Title: CPOX (Coproporphyrinogen oxidase) in Chlorocebus sabaeus

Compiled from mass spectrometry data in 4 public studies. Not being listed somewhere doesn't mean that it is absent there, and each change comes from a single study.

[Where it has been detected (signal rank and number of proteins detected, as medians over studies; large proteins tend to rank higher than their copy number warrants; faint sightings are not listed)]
  Vero E6 cells (Chlorocebus sabaeus with Severe acute respiratory syndrome coronavirus 2) — rank 1200 of 4400 (3 studies, 1000 to 1500)
  COS-7 cells — rank 2500 of 7900 (1 study)
  Vero E6 cells — rank 2000 of 5100 (2 studies, 1600 to 2500)